# Kirrel2 Kin of IRRE-like protein 2 in Mus musculus [Q7TSU7]

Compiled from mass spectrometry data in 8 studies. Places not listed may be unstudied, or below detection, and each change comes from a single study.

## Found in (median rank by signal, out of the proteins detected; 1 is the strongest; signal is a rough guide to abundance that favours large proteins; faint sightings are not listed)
- olfactory bulb [#1400 of 3600 (1 study)]
- cerebral cortex [#2300 of 7200 (3 studies, 1600 to 3800)]
- brain [#6100 of 9700 (2 studies, 5900 to 6200)]

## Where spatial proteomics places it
- plasma membrane [E14TG2a cells]

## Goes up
- isolated glomeruli of mice | anti-THSD7A IgG vs control IgG, in wild-type mice | 1.7× (n=7)